**Ggct, gamma-glutamylcyclotransferase in Rattus norvegicus**

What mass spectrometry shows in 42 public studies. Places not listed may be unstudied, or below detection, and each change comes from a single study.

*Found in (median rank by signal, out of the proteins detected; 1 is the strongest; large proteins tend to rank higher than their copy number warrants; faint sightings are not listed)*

- kidney — no. 450 of 6200 (4 studies, 300 to 990)
- urine — no. 290 of 1900 (1 study)
- saliva — no. 140 of 360 (1 study)
- kidney tubules — no. 620 of 5900 (1 study)
- submandibular gland — no. 1000 of 4700 (1 study)
- primary hepatocytes — no. 770 of 2200 (1 study)
- spermatids — no. 1100 of 4200 (1 study)
- glomerulus — no. 1400 of 6200 (1 study)
- liver — no. 1100 of 3600 (8 studies, middle half 1000 to 1200)
- spermatocytes — no. 1300 of 4300 (1 study)
- INS-1E cells — no. 3000 of 10000 (1 study)
- heart primordium — no. 2500 of 7200 (1 study)
- heart — no. 2300 of 5500 (4 studies, 1900 to 3800)
- testis — no. 2300 of 5600 (1 study)
- primitive heart tube — no. 2700 of 7100 (1 study)
- cerebellum molecular layer — no. 2400 of 5100 (1 study)
- PC12 cells — no. 2200 of 3900 (1 study)
- neurointermediate lobe of pituitary — no. 3100 of 7400 (2 studies, 2400 to 3800)
- cerebellar white matter — no. 2600 of 4900 (1 study)
- heart left ventricle — no. 2200 of 3600 (2 studies, 1800 to 2600)
- right ventricle — no. 2700 of 5300 (1 study)
- left ventricle — no. 2800 of 5400 (1 study)
- left atrium — no. 2900 of 5600 (1 study)
- right atrium — no. 3000 of 5700 (1 study)
- hippocampus — no. 3400 of 6800 (4 studies, 2900 to 4000)
- spinal cord — no. 3600 of 6900 (2 studies, 3500 to 3600)
- NR8383 cells — no. 3400 of 6000 (1 study)
- Sertoli cells — no. 2900 of 4400 (1 study)
- cardiomyocytes — no. 3300 of 5500 (1 study)
- nucleus accumbens — no. 3600 of 5900 (2 studies, 2700 to 4400)
- medial prefrontal cortex — no. 3100 of 4500 (1 study)
- trigeminal ganglion — no. 3300 of 4800 (1 study)
- bone marrow mesenchymal stromal cells — no. 4700 of 7300 (1 study)
- frontal cortex — no. 4600 of 6700 (1 study)

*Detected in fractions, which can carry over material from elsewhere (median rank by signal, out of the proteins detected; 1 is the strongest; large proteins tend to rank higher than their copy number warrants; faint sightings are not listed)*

- juxtamedullary renal cortex, depleted of abundant proteins — no. 120 of 1500 (1 study)
- outer renal cortex, depleted of abundant proteins — no. 180 of 1500 (1 study)
- INS-1E cells, cytoplasm — no. 1400 of 6800 (1 study)

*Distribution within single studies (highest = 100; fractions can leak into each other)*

- kidney 100, testis 11, lung 3
- fractions of INS-1E cells: cytoplasm 100, whole 32, nucleus 1, membranes 1

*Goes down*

- Tbx18 transduction vs GFP transduction — neonatal rat ventricular myocytes in culture — 1.6x (n=5)

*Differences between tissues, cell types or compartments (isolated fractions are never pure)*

- brain vs liver — Rattus norvegicus — 3.6x lower (n=3)
- cytoplasm vs total lysate — Rattus norvegicus INS-1E cells — 2.4x higher (n=3)
- membrane fraction vs total lysate — Rattus norvegicus INS-1E cells — 80x lower (n=3)
- nucleus vs total lysate — Rattus norvegicus INS-1E cells — 29x lower (n=3)
- tubules vs glomeruli, after ex vivo perifusion — Rattus norvegicus — 3.8x higher (n=3)
- lung vs kidney — Rattus norvegicus — 30x lower (n=4)
- testis vs kidney — Rattus norvegicus — 8.9x lower (n=4)
- testis vs liver — Rattus norvegicus — 2.1x lower (n=3)